CELE_Y79H2A.3 C2H2-type domain-containing protein in Caenorhabditis elegans

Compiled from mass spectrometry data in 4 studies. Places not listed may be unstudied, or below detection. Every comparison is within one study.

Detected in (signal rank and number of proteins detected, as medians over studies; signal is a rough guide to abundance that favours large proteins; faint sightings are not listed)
  young adult	rank 3200 of 5400 (1 study)
  whole animal	rank 4100 of 6000 (1 study)

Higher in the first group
  ufd-3 mutant vs wild type [whole Caenorhabditis elegans worms]: 2.1-fold (n=3)

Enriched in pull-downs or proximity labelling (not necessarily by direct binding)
  DAF-16::TurboID pull-down in daf-2(e1370) vs control line pull-down [streptavidin pull-downs of biotinylated proteins from whole Caenorhabditis elegans animals]: 43-fold (n=3)
  Hsp16.2 pull-down vs pre-immune serum control, at 20 °C [antiserum co-immunoprecipitations from lysate of mixed-stage Caenorhabditis elegans worms]: quantified only in Hsp16.2 20 °C (n=3)